Macaca mulatta LIN7A Protein lin-7 homolog

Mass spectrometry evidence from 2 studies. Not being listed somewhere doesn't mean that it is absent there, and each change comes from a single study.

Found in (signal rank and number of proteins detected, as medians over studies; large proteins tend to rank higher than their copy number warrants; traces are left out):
• supramarginal gyrus: rank 440 of 6200 (1 study)
• superior temporal gyrus: rank 440 of 6000 (1 study)
• frontal pole: rank 460 of 6000 (1 study)
• hippocampus: rank 860 of 5800 (1 study)
• hypothalamus: rank 970 of 6100 (1 study)
• kidney: rank 1200 of 5900 (1 study)
• primary visual cortex: rank 650 of 1200 (1 study)
• pituitary gland: rank 1700 of 7200 (1 study)
• carotid artery: rank 2300 of 4500 (1 study)
• liver: rank 2600 of 4900 (1 study)
• spleen: rank 3100 of 6400 (1 study)